Heterogeneous nuclear ribonucleoprotein K (HNRPK), Homo sapiens

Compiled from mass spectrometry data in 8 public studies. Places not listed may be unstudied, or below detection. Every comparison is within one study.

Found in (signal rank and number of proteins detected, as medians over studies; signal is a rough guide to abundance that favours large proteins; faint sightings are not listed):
GAMG cells — #50 of 7400 (1 study)
coronary artery smooth muscle cells — #150 of 3600 (2 studies, 120 to 170)

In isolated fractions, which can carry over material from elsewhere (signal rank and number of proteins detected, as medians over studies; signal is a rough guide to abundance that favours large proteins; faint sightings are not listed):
neuroblastoma tumoroids, culture medium — #120 of 1200 (1 study)
RPE-1 cells, cell-derived extracellular matrix — #150 of 1200 (1 study)
monocyte-derived macrophages, cell surface — #150 of 890 (1 study)
Man-13 embryonic stem cells, culture medium — #520 of 2300 (1 study)

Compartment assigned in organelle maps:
nucleus — HEK293 cells